## Arabidopsis thaliana UGT71C4 – Flavonol 3-O-glucosyltransferase UGT71C4

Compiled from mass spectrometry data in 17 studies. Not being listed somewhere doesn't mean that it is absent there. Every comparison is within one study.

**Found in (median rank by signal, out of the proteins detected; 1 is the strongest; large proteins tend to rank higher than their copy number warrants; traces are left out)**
- leaf: no. 1700 of 3000 (2 studies, 1200 to 2100)
- shoot: no. 2700 of 6000 (3 studies, 2400 to 3300)
- seedling: no. 2800 of 5800 (7 studies, 2000 to 4100)
- root: no. 3400 of 7100 (4 studies, 2600 to 4400)
- whole plant: no. 3600 of 5600 (4 studies, 2500 to 4600)

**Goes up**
- carbon starvation vs control with carbon, in atg5 knockout — Arabidopsis thaliana plants — 1.6-fold (n=4)
- nitrogen starvation vs control with nitrogen, in atg5 knockout — Arabidopsis thaliana plants — 2.9-fold (n=4)
- nitrogen starvation vs control with nitrogen, in atg7 knockout — Arabidopsis thaliana plants — 4-fold (n=4)
- carbon starvation vs control with carbon, in atg8 nine-gene mutant — Arabidopsis thaliana plants — 1.7-fold (n=4)
- nitrogen starvation vs control with nitrogen, in atg8 nine-gene mutant — Arabidopsis thaliana plants — 2.4-fold (n=4)

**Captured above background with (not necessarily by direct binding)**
- 5PCP-InsP5 bead pull-down vs control beads — shoots of 3-week-old Arabidopsis thaliana seedlings — quantified only in InsP7 analog beads (n=2)